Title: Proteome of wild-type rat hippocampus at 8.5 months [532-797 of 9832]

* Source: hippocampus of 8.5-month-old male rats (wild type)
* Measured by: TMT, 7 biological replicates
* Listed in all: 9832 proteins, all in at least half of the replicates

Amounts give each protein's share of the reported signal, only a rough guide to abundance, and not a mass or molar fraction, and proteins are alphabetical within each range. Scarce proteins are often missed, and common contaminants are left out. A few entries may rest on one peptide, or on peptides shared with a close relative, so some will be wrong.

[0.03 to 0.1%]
* A1m
* Acaca
* Acad9
* Acta2
* Adam22
* Adap1
* Adh5
* Adsl
* Ahsa1
* Alcam
* Aldh7a1
* Aldh9a1
* Ampd2
* Anks1b
* Arfgef2
* Arhgap21
* Arhgap35
* Arpc3
* Arpc4
* Asrgl1
* Atic
* Auh
* Bcas1
* Cab39
* Cacna2d3
* Cadm2
* Calb1
* Camk1d
* Camk4
* Camkk1
* Camsap2
* Capn2
* Capza2
* Cd47
* Chchd3
* Copb2
* Cops4
* Coro1b
* Coro2b
* Cox5a
* Cox5b
* Cox6b1
* Cpe
* Cpne4
* Cpne7
* Cse1l
* Csrp1
* Ctnnd2
* Ctsd
* Cttnbp2
* Cul2
* Cul3
* Cul5
* Cyc1
* Cyrib
* Dbnl
* Dclk2
* Ddx39b
* Ddx5
* Dgkb
* Dgkg
* Dhx9
* Dlgap1
* Dlgap3
* Dnm3
* Dpysl3
* Dstn
* Dync1li1
* Echs1
* Eef1b2
* Eif4g1
* Eif5
* Elmo2
* Enpp6
* Eps15l1
* Etfa
* Etfdh
* Exoc4
* Fkbp4
* Flnc
* Flot2
* Folh1
* G6pdx
* Gad1
* Ganab
* Gcn1
* Gk
* Glod4
* Gpd1l
* Gphn
* Gpr158
* Grb2
* Gria3
* Grm3
* Gsk3b
* Gsta3
* Gstm5
* Gsto1
* Gstp1
* H2afx
* H4c2
* Hadhb
* Hectd4
* Hip1r
* Hnrnpc
* Hnrnpd
* Hnrnph1
* Hnrnpr
* Hnrnpul2
* Homer1
* Hp1bp3
* Hprt1
* Htt
* Hyou1
* Iars1
* Impa1
* Impact
* Inpp4a
* Ipo5
* Ivd
* Khsrp
* Kit
* Klc2
* Ktn1
* Lancl1
* Lancl2
* Lap3
* Lars1
* Lasp1
* Limch1
* Lmnb1
* Lmo7
* Lonp1
* Lta4h
* Map2k4
* Map7d2
* Mapk10
* Me1
* Mink1
* Mpp2
* Mtarc1
* Mtcl3
* Mthfd1l
* Mtpn
* Myef2
* Myh14
* Naa15
* Nars1
* Ncam2
* Ndufa4
* Ndufb10
* Ndufs8
* Nipsnap1
* Nipsnap2
* Nono
* Nptx1
* Nudc
* Ogdhl
* Omg
* Otub1
* Pak1
* Pdhx
* Pea15
* Pgd
* Pgm3
* Phb1
* Phyhipl
* Pip4k2b
* Pip5k1c
* Pkp4
* Plcl1
* Plppr4
* Plxna1
* Por
* Ppme1
* Ppp1r12a
* Ppp1r9a
* Ppp1r9b
* Ppp2cb
* Ppp2r2a
* Ppp5c
* Prdx3
* Prep
* Prepl
* Prkaca
* Prkar1a
* Prkar2a
* Prkar2b
* Prpf8
* Psap
* Psma1
* Psmc1
* Psmc2
* Psmc3
* Psmc6
* Psmd11
* Psmd12
* Ptpn11
* Ptprd
* Rab14
* Rab3gap2
* Rab6a
* Rab7a
* Rabep1
* Rabgap1
* Rabggta
* Rad23b
* Rap1a
* Rars1
* Rasgrf1
* Relch
* Rgs7
* Rnpep
* Rpl7
* Rpn1
* Rps16
* Rps2
* Rps3
* Rps3a
* Rrbp1
* Rtcb
* S100b
* Sacs
* Samm50
* Sars1
* Scai
* Scp2
* Scrn1
* Sec14l2
* Septin2
* Serbp1
* Sh3glb2
* Shank3
* Sipa1l1
* Slc12a2
* Slc3a2
* Slc4a10
* Slk
* Snrnp200
* Sod1
* St13
* Stmn1
* Strn
* Stx1a
* Tnik
* Tnks1bp1
* Tpr
* Tpt1
* Trim28
* Trio
* Tuba8
* Tubb4a
* Txn
* Txnl1
* Ube2n
* Uggt1
* Upf1
* Usp7
* Vamp2
* Vars1
* Vps13a
* Wars1
* Wasf1
* Wdfy3
* Wdr47
* Xpo1